Gallus gallus BHLH domain-containing protein (MITF)

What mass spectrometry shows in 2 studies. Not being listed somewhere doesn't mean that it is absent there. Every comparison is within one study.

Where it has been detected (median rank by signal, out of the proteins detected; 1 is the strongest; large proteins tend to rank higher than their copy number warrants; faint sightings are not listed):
* DT40 cells [rank 1600 of 6100 (1 study)]
* chondrogenic micromass culture [rank 3400 of 5900 (1 study)]

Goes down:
* chondrogenic micromass cultures from chicken embryonic limb bud chondroprogenitor cells; day 6 vs day 1 of chondrogenic culture: 2.2x (n=3)